== Ala-Arg ==

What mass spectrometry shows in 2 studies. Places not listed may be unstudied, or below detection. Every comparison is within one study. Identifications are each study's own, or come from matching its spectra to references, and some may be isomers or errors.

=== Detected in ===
cecal contents (Mus musculus) — 1 study
large intestine contents (Mus musculus) — 1 study
large intestine contents (Mus musculus with Eggerthella lenta) — 1 study
small intestine contents (Mus musculus) — 1 study
small intestine contents (Mus musculus with Eggerthella lenta) — 1 study
cultured cells (Veillonella parvula) — 1 study
feces (microbial community with Homo sapiens) — 1 study

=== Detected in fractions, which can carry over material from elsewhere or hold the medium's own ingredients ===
cultured cells, culture medium (Veillonella parvula) — 1 study